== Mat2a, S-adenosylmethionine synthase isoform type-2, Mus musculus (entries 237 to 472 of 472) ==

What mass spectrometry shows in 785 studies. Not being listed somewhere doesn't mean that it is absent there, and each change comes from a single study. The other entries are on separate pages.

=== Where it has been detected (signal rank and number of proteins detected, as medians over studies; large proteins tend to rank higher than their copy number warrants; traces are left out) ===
  gastrocnemius muscle [no. 1100 of 3400 (5 studies, 490 to 1300)]
  brain [no. 1300 of 4700 (44 studies, middle half 1000 to 1400)]
  4-cell embryo [no. 770 of 1700 (4 studies, 480 to 910)]
  right atrium [no. 1400 of 5500 (2 studies, 1300 to 1400)]
  glomerulus [no. 1200 of 4200 (5 studies, 1100 to 2700)]
  C2C12 myotubes [no. 1100 of 3800 (3 studies, 1000 to 1600)]
  MII oocytes [no. 1400 of 5200 (3 studies, 1300 to 1500)]
  cortico-hippocampal neurons [no. 1200 of 3800 (1 study)]
  3T3-L1 adipocytes [no. 1000 of 3000 (1 study)]
  round spermatids [no. 1500 of 6100 (2 studies)]
  hypothalamus [no. 1200 of 3900 (9 studies, middle half 990 to 1200)]
  liver [no. 1300 of 4800 (78 studies, middle half 1000 to 1600)]
  rod photoreceptors [no. 630 of 1100 (1 study)]
  colon secretory progenitor cells [no. 650 of 1100 (1 study)]
  forepaw [no. 1100 of 3500 (1 study)]
  intestine [no. 1500 of 6000 (4 studies, 910 to 2300)]
  femur [no. 1500 of 6200 (1 study)]
  ear dermis [no. 860 of 2000 (1 study)]
  synovial fluid cells [no. 1100 of 3100 (1 study)]
  abscess interface (Mus musculus with Staphylococcus aureus) [no. 910 of 2200 (1 study)]
  bone marrow monocytes [no. 1300 of 4100 (1 study)]
  sperm [no. 1300 of 4600 (2 studies, 1200 to 1400)]
  paw skin [no. 1600 of 6900 (2 studies, 1200 to 2000)]
  muscle-tendon junction [no. 1200 of 3400 (1 study)]
  RIL-175 cells [no. 860 of 1900 (1 study)]
  back skin [no. 1200 of 3600 (1 study)]
  kidney cortex [no. 840 of 1800 (1 study)]
  retina [no. 1100 of 3100 (15 studies, middle half 1000 to 1300)]
  cultured hippocampal neurons [no. 1300 of 4400 (1 study)]
  cortical GFP-negative cells [no. 1300 of 3900 (2 studies, 1200 to 1300)]
  tibialis anterior muscle [no. 890 of 2000 (3 studies, 570 to 1000)]
  hippocampal graft (Homo sapiens with Mus musculus) [no. 1800 of 7600 (1 study)]
  calvaria [no. 1400 of 4600 (1 study)]
  aorta [no. 1300 of 4000 (4 studies, 1200 to 1400)]
  cardiomyocytes [no. 1300 of 3900 (2 studies, 1200 to 1400)]
  cortical neurons (Mus musculus with West Nile virus) [no. 1400 of 4800 (1 study)]
  alveolar type 2 cells [no. 1300 of 3700 (1 study)]
  kidney glomerulus [no. 1900 of 8800 (1 study)]
  liver endothelial cells [no. 1300 of 4100 (1 study)]
  lens [no. 1200 of 3100 (2 studies, 930 to 1400)]
  right ventricle [no. 1400 of 4800 (4 studies, 1300 to 1700)]
  pelvis [no. 1600 of 6100 (1 study)]
  blood plasma [no. 880 of 1700 (2 studies, 640 to 1100)]
  left ventricle [no. 1400 of 4700 (6 studies, 1100 to 1700)]
  glomerular endothelial cells [no. 1300 of 4000 (1 study)]
  heart [no. 1300 of 4000 (28 studies, middle half 1100 to 1600)]
  skin [no. 1100 of 2600 (4 studies, 740 to 1600)]
  lymph node fibroblastic reticular cells [no. 1100 of 2800 (1 study)]
  KP-1 cells [no. 1300 of 3600 (1 study)]
  kidney (Mus musculus with Mouse kidney parvovirus) [no. 980 of 2100 (1 study)]
  kidney tubules [no. 1700 of 6100 (2 studies, 1600 to 1800)]
  corpus callosum [no. 1500 of 5100 (2 studies, 1400 to 1700)]
  ventral mesencephalon [no. 840 of 1500 (1 study)]
  primary neurons [no. 2100 of 9200 (1 study)]
  mesangial cells [no. 1300 of 3500 (1 study)]
  calvarial osteoblasts [no. 1500 of 4800 (1 study)]
  EpH4 cells [no. 940 of 1800 (1 study)]
  caudate putamen [no. 850 of 1500 (1 study)]
  soleus muscle [no. 1500 of 4500 (6 studies, 900 to 1900)]
  quadriceps muscle [no. 1200 of 3100 (3 studies, 1200 to 1700)]
  full-grown oocytes [no. 1300 of 3200 (2 studies, 1100 to 1400)]
  splenic CD4+ T cells [no. 920 of 1700 (1 study)]
  brain endothelial cells [no. 1500 of 4300 (5 studies, 700 to 1800)]
  1-cell embryo [no. 1100 of 2500 (1 study)]
  medial forebrain bundle [no. 880 of 1500 (1 study)]
  MIN6 cells [no. 1700 of 5600 (2 studies, 1100 to 2400)]
  cochlea [no. 830 of 1300 (1 study)]
  2-cell embryo [no. 1100 of 2200 (1 study)]
  lung fibroblasts [no. 2000 of 7100 (1 study)]
  oocytes and preimplantation embryos [no. 1200 of 2600 (1 study)]
  pancreatic islets [no. 1800 of 5900 (5 studies, 1500 to 2400)]
  kidney abscess (Mus musculus with Staphylococcus aureus) [no. 1100 of 2100 (1 study)]
  tear fluid [no. 880 of 1300 (2 studies, 720 to 1000)]
  small intestine epithelium [no. 1600 of 4200 (2 studies, 1500 to 1700)]
  liver-recruited macrophages [no. 1700 of 4600 (1 study)]
  motor cortex [no. 1100 of 2100 (1 study)]
  type II pneumocytes [no. 1000 of 1600 (1 study)]
  Hoxb8-derived neutrophils [no. 1600 of 3900 (1 study)]
  cecal contents (microbial community with Mus musculus) [no. 1100 of 1800 (1 study)]
  hippocampal slice culture [no. 1100 of 1800 (1 study)]
  saliva [no. 1400 of 2700 (1 study)]
  cortical projection neurons [no. 1000 of 1400 (1 study)]
  bone marrow-derived macrophages (Mus musculus with Mycobacterium avium) [no. 1200 of 2100 (1 study)]
  heart infarct border zone [no. 1500 of 2900 (1 study)]
  forebrain [no. 1900 of 4700 (2 studies, 1100 to 2700)]
  lung neutrophils [no. 1800 of 4000 (2 studies, 1300 to 2300)]
  reticulocytes [no. 1300 of 1900 (1 study)]
  gastric epithelial cells [no. 2000 of 4400 (1 study)]
  cecal submucosal edema [no. 1400 of 2100 (1 study)]
  intestinal crypts [no. 1900 of 3800 (2 studies, 1500 to 2400)]
  medial prefrontal cortex [no. 1600 of 2400 (1 study)]
  cerebrospinal fluid [no. 1800 of 2800 (1 study)]
  superior mesenteric artery [no. 1600 of 2400 (1 study)]
  circle of Willis [no. 2100 of 4000 (1 study)]

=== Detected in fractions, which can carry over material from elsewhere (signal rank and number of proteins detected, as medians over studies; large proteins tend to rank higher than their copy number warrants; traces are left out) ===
  bone marrow, cytoplasm [no. 320 of 7300 (1 study)]
  embryonic stem cells, cytosol [no. 230 of 3300 (1 study)]
  stem cells, chromatin [no. 300 of 4300 (1 study)]
  liver, nuclear extract [no. 430 of 6500 (1 study)]
  induced regulatory T cells, cell surface [no. 280 of 2400 (1 study)]
  cerebral cortex, cytosol [no. 540 of 8200 (1 study)]
  liver, cytoplasm [no. 500 of 6600 (1 study)]
  hippocampus, cytosol [no. 590 of 7800 (1 study)]
  iKras PDAC cells, OOPS organic phase [no. 480 of 2800 (1 study)]
  brain microvessels, microvascular fragments [no. 900 of 9100 (1 study)]
  bone marrow neutrophils, neutrophil extracellular traps (Mus musculus with SFTS virus) [no. 620 of 4200 (1 study)]
  SCLC cells, extracellular vesicles [no. 460 of 2300 (1 study)]
  gastrocnemius muscle, soluble fraction [no. 690 of 4300 (1 study)]
  T-cell blasts, exosomes [no. 620 of 3500 (1 study)]
  skeletal muscle, cytosol [no. 410 of 1500 (1 study)]
  hepatic stellate cells, cytosol [no. 600 of 3100 (1 study)]
  liver, post-nuclear supernatant [no. 670 of 3800 (1 study)]
  retina outer nuclear layer, outer nuclear layer [no. 610 of 3200 (1 study)]
  C2C12 cells, cytoplasm [no. 970 of 6900 (1 study)]
  embryonic fibroblasts, cytoplasm [no. 540 of 2000 (1 study)]
  heart left ventricle, soluble fraction [no. 750 of 3800 (1 study)]
  brain endothelial cells, extracellular vesicles [no. 860 of 4900 (1 study)]
  E0771 LM2 cells, plasma membrane [no. 740 of 3300 (1 study)]
  MH-S cells, extracellular vesicles [no. 850 of 4300 (1 study)]
  bone marrow neutrophils, neutrophil extracellular traps [no. 900 of 4600 (1 study)]
  T-cell blasts, T-cell immunological synaptosomes [no. 790 of 3300 (1 study)]
  embryonic fibroblasts, membranes [no. 840 of 3700 (1 study)]
  8661 pancreatic cancer cells, culture medium [no. 710 of 2600 (1 study)]
  small intestinal epithelial cells, cytosol [no. 990 of 4900 (1 study)]
  cortical cultures, culture medium [no. 700 of 2500 (1 study)]
  embryonic stem cells, chromatin [no. 960 of 4200 (3 studies, 660 to 1100)]
  liver, extracellular matrix [no. 800 of 2800 (1 study)]
  pancreatic cancer cells, culture medium [no. 800 of 2800 (1 study)]
  embryonic stem cells, mitotic chromosomes [no. 850 of 3100 (1 study)]
  early differentiated embryonic stem cells, chromatin [no. 990 of 4200 (1 study)]
  mesothelial cells, cytosol [no. 1000 of 4200 (1 study)]
  pluripotent stem cells, chromatin [no. 1200 of 5600 (1 study)]
  cerebral cortex, synaptosomes [no. 1500 of 8100 (1 study)]
  striatum, synaptosomes [no. 1500 of 7800 (1 study)]
  bone marrow, membranes [no. 1600 of 8500 (1 study)]
  embryonic stem cells, nucleus [no. 1300 of 5400 (2 studies, 740 to 1800)]
  astrocytes, culture medium [no. 1000 of 3400 (1 study)]
  gonadal white adipocytes, culture medium [no. 1500 of 6900 (1 study)]
  epiblast stem cells, chromatin [no. 1100 of 4000 (1 study)]
  cortical neuron soma, soma [no. 1400 of 5800 (1 study)]
  hippocampus, synaptosomes [no. 1800 of 8100 (1 study)]
  lung, nuclear extract [no. 1800 of 7400 (1 study)]
  cerebral cortex, synaptoneurosomes [no. 2100 of 8600 (1 study)]
  kidney, nuclear extract [no. 2000 of 7200 (1 study)]

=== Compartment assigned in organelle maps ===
  cytosol [kidney, liver, tibialis anterior muscle]

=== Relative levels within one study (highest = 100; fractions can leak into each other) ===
  morula 100, blastocyst 89, 8-cell embryo 25, 4-cell embryo 13
  kidney 100, brain 68, liver 53
  thymus 100, spleen 53, kidney 13, lung 12
  morula 100, blastocyst 79, 8-cell embryo 72, 4-cell embryo 48, down to MII oocytes 22
  large intestine 100, kidney 96, skeletal muscle 90, gonadal adipose tissue 89, down to liver 38
  fractions of neural stem cells: cytosol 100, whole 43, nucleus 4
  fractions of 4T1 cells: large extracellular vesicles 100, small extracellular vesicles 81, blebbisomes 78, 2800 g pellet 48, down to motile vesicles 23

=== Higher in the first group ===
  8-cell embryo vs 4-cell embryo — mouse oocytes and preimplantation embryos — 1.5-fold (n=3)
  trametinib plus nintedanib (3 days) vs untreated — secreted proteins in concentrated culture supernatant of mouse 9091 pancreatic cancer cells — 2.8-fold (n=3)
  trametinib plus nintedanib (7 days) vs untreated — secreted proteins in concentrated culture supernatant of mouse 9091 pancreatic cancer cells — 2.5-fold (n=3)
  LPS + IL-4 stimulation vs naive — primary B cells from mouse lymph nodes, activated in culture — 3-fold (n=3)
  activated vs naive — primary B cells from mouse lymph nodes — 3.1-fold (n=3)
  LPS and IL-4 (24 h) vs naive — CD19+ B cells sorted from lymph nodes of adult C57BL/6 mice — 2.5-fold (n=3)
  anti-IgM (40 h) vs naive — B cells purified from lymph nodes of adult C57BL/6 mice — 2.5-fold (n=3)
  anti-IgM + anti-CD40 (40 h) vs naive — B cells purified from lymph nodes of adult C57BL/6 mice — 2.7-fold (n=3)
  anti-IgM + anti-CD40 + IL-4 (40 h) vs naive — B cells purified from lymph nodes of adult C57BL/6 mice — 2.4-fold (n=3)
  anti-IgM + IL-4 (40 h) vs naive — B cells purified from lymph nodes of adult C57BL/6 mice — 2-fold (n=3)
  blastocyst vs full-grown oocyte — blastocysts from C57BL/6J female x PWK/PhJ male mice, cultured in vitro from 8-cell embryos vs full-grown oocytes of C57BL/6J female mice — 2.5-fold (n=2)
  FOXO inhibitor vs none, both under mTOR inhibitor for 5 days — single pre-implantation mouse embryos — 1.6-fold (n=4)
  Candida albicans infection (5 days) vs PBS injection — flow-sorted bone marrow neutrophils of adult mice — 1.9-fold (n=3)
  CD3/CD28 activation for 24 h vs non-stimulated, empty vector — primary CD4+ T cells from mice transduced with an empty vector — 1.7-fold (n=4)
  CD3/CD28 activation for 48 h vs non-stimulated, empty vector — primary CD4+ T cells from mice transduced with an empty vector — 1.7-fold (n=4)
  CD3/CD28 stimulation for 48 h vs not stimulated, Foxk1 knockout — CD8+ T cells from wild-type mice — 2.2-fold (n=4)
  day 3 vs day 0 of reprogramming, wild-type — mouse embryonic fibroblasts and early iPSC colonies during reprogramming with Yamanaka factors — 2.1-fold (n=3)
  day 3 vs day 0 of reprogramming, CYLD-deficient — mouse embryonic fibroblasts and early iPSC colonies during reprogramming with Yamanaka factors — 2.8-fold (n=3)
  48 h of epiblast-like cell induction vs untreated — mouse embryonic stem cells (E14TG2a) differentiated towards epiblast-like cells — 1.7-fold (n=4)
  2iL to serum/LIF for 1 day vs 2iL — mouse E14Tg2a embryonic stem cells — 1.7-fold (n=3)
  2iL to serum/LIF for 3 days vs 2iL — mouse E14Tg2a embryonic stem cells — 1.6-fold (n=3)
  heterozygous Chchd10 mutant knock-in vs wild type — heart tissue of mice — 1.5-fold (n=4)
  CDAHFD vs regular chow — liver of mice — 2.7-fold (n=6)
  MYC-driven hepatocellular carcinoma (MYC on) vs normal liver (MYC off) — liver of LAP-tTA/tetO-MYC mice — 5.8-fold (n=9)
  liver-specific Lonp1 knockout vs wild type — liver of mice — 1.8-fold (n=3)
  partial hepatectomy vs control — liver of mice — 1.5-fold (n=7)
  4F mini-oocytes (day 21) vs in vivo fully grown oocytes — oocyte-like cells (mini-oocytes) induced in culture from mouse embryonic stem cells vs fully grown oocytes collected from ovaries of mice — 2.8-fold (n=3)
  8F mini-oocytes (day 21) vs in vivo fully grown oocytes — oocyte-like cells (mini-oocytes) induced in culture from mouse embryonic stem cells vs fully grown oocytes collected from ovaries of mice — 2.2-fold (n=3)
  morula vs 8-cell embryo — mouse oocytes and pre-implantation embryos, zona pellucida removed — 3.8-fold (n=2)
  24 h activation with anti-CD3/CD28 vs resting, young mice — naive CD4+ T cells purified from spleens of mice — 2-fold (n=3)
  Ube2h conditional knockout vs wild type — sorted blood reticulocytes of mice — 1.6-fold (n=3)
  Ypel5 conditional knockout vs wild type — sorted blood reticulocytes of mice — 1.4-fold (n=3)
  Ube2h conditional knockout (Vav1-Cre) vs wild type — sorted blood reticulocytes of mice — 1.8-fold (n=3)
  Maea conditional knockout (Vav1-Cre) vs wild type — sorted blood reticulocytes of mice — 2.2-fold (n=2)
  NHWD870 (4 mg/kg, 3 weeks) vs untreated — testis of six-week-old male C57 mice — 1.3-fold (n=3)
  exercise training vs sedentary — triceps muscle of mice — 2.8-fold (n=5)

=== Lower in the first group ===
  Lactobacillus reuteri lysate vs untreated, day 8 of differentiation — 3T3-L1 adipocytes differentiated in culture — 1.6-fold (n=4)
  MYCi361 vs untreated, both activated — primary B cells from mouse lymph nodes — 1.6-fold (n=3)
  quizartinib (24 h) vs untreated — mouse Ba/F3 cells expressing FLT3-ITD with the insertion in the juxtamembrane domain — 1.7-fold (n=4)
  quizartinib (24 h) vs untreated — mouse Ba/F3 cells expressing FLT3-ITD with the insertion in the tyrosine kinase domain — 1.5-fold (n=4)
  mTOR inhibitor (5 days) vs normal E4.5 — single pre-implantation mouse embryos — 1.7-fold (n=4)
  germ-free vs conventional microbiota — cecum of adult female C57BL/6J mice — 1.6-fold (n=7)
  CYLD-deficient vs wild-type, day 3 of reprogramming — mouse embryonic fibroblasts and early iPSC colonies during reprogramming with Yamanaka factors — 1.6-fold (n=3)
  PD0325901 only (CHIR99021 withdrawn) for 3 days vs 2iL — mouse E14Tg2a embryonic stem cells — 1.6-fold (n=3)
  2i + LIF medium vs serum + LIF medium — chromatin purified by SPACE from 46C mouse embryonic stem cells — 1.6-fold (n=2)
  COX10 knockout vs wild type — gastrocnemius muscle of adult male mice — 2-fold (n=3)
  day 4 neutrophils vs day 0 progenitors, control cells — neutrophils differentiated from mouse Hoxb8 cells for 4 days vs mouse Hoxb8 cell-derived progenitors, before differentiation — 5-fold (n=3)
  high-fat diet-induced obesity vs chow-fed control — inguinal white adipose tissue of adult male C57BL/6J mice — 1.7-fold (n=5)
  differentiated enterocyte-like state (Wnt inhibition with IWP-2) vs crypt-like state (Wnt stimulation with CHIR99021) — mini-gut organoids grown from mouse Lgr5+ intestinal stem cells in Matrigel — 1.6-fold (n=3)
  differentiated (Wnt inhibition, IWP-2) vs crypt-like (Wnt stimulation, CHIR99021) — mini-gut organoids grown in Matrigel from mouse Lgr5+ intestinal stem cells — 1.6-fold (n=3)
  unilateral ureteral obstruction vs sham operation — kidney of adult mice — 1.6-fold (n=5)
  postnatal day 1 vs embryonic day 15.5, wild type — whole lenses of postnatal day 1 C57BL/6J mice vs whole lenses of embryonic day 15.5 C57BL/6J mice — 1.4-fold (n=3)
  day 21 vs day 7 of osteogenic differentiation — matrix vesicles isolated from extracellular matrix of MC3T3-E1 mouse osteoblast cultures — 1.5-fold (n=3)
  valinomycin vs vehicle — mouse NIH-3T3 fibroblasts — 1.6-fold (n=3)
  valinomycin with oleic acid vs valinomycin alone — mouse NIH-3T3 fibroblasts — 1.9-fold (n=3)
  postnatal day 5 vs day 2 — oocytes isolated from mouse ovaries — 2-fold (n=6)
  siRNA knockdown vs negative control siRNA — cultured NG2-positive pericytes from mouse skin — 3.4-fold (n=3)
  zygotene vs leptotene spermatocytes — sorted male germ cells from mouse testis — 1.6-fold (n=3)

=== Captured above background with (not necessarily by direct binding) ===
  TUBA4A pull-down vs GFP alone — affinity pull-downs from cultured mouse cells — 2.1-fold (n=8)
  EdU pulse-chase (2 h) vs DMSO control with 2 h chase — streptavidin pull-downs of EdU-labelled DNA-bound proteins from murine polyomavirus-infected C57 mouse embryonic fibroblasts — 3.4-fold (n=5)
  TET1 pull-down from wild-type cells vs Tet1 knockout cells — anti-TET1 ChIP-MS pull-downs from mouse embryonic stem cells grown in serum plus LIF — 2.1-fold (n=3)
  cilia-targeted BioID2 vs BioID2 alone, both wild type — streptavidin pull-downs from biotin-labelled mouse IMCD3 cells — quantified only in cilia-BioID2 WT (n=6, technical repeats)

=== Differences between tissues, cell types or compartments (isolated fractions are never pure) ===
  MoVes vs small EVs — extracellular vesicles from mouse 4T1 breast cancer cells — 3-fold lower (n=3)
  MoVes vs large EVs — extracellular vesicles from mouse 4T1 breast cancer cells — 4.9-fold lower (n=3)
  brain capillary fraction vs whole brain lysate — Mus musculus — 2.1-fold lower (n=4)
  GFP-positive interneurons vs GFP-negative cells, both sham — Mus musculus — 3.5-fold lower (n=6)
  villi vs crypts, both pair-fed — Mus musculus — 1.5-fold lower (n=7)
  kidney vs brain — Mus musculus — 1.4-fold higher (n=2)
  kidney vs brain — Mus musculus — 1.5-fold higher (n=2)
  kidney vs liver, ZT4 — Mus musculus nuclear extract — 6.9-fold lower (n=3)
  kidney vs liver, ZT7 — Mus musculus nuclear extract — 4.5-fold lower (n=3)
  kidney vs liver, ZT10 — Mus musculus nuclear extract — 2.3-fold lower (n=3)
  lung vs liver, ZT7 — Mus musculus nuclear extract — 3.3-fold lower (n=3)
  lung vs liver, ZT10 — Mus musculus nuclear extract — 5.8-fold lower (n=3)
  nucleus vs whole cell input — mouse neural stem cells — 10-fold lower (n=4)
  nucleus vs cytosol — mouse neural stem cells — 23-fold lower (n=4)
  sorted mast cells vs total peritoneal exudate cells — Mus musculus — 1.5-fold higher (n=6)
  preCFU-E vs preMegE, both wild type — Mus musculus — 1.5-fold higher (n=3)
  outer nuclear layer vs photoreceptor segments, in control mice — Mus musculus — 2.1-fold higher (n=6)
  TIS vs parental cell lysate — Mus musculus T-cell blasts — 2.9-fold lower (n=3)
  exosomes vs parental cell lysate — Mus musculus T-cell blasts — 7.7-fold lower (n=3)
  TIS vs parental cell lysate — Mus musculus T-cell blasts — 3.2-fold lower (n=3)
  exosomes vs parental cell lysate — Mus musculus T-cell blasts — 2-fold lower (n=3)
  thymus vs spleen — Mus musculus — 1.5-fold higher (n=3)

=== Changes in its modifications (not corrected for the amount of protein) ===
  Y101 phosphotyrosine (Q3THS6): Fgfr2 lacking exon 18 vs full-length Fgfr2 — mouse NMuMG mammary epithelial cells stably expressing the indicated construct — 2.3-fold higher (n=3)